Title: Danio rerio Uncharacterized protein LOC100141487 precursor (si:ch211-66e2.3)

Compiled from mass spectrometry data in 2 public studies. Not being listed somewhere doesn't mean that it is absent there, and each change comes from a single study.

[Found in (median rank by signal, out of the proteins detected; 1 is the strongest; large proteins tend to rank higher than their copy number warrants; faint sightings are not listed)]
- liver — #2800 of 5200 (1 study)
- atrium — #2900 of 5300 (1 study)
- ventricle — #3100 of 5000 (1 study)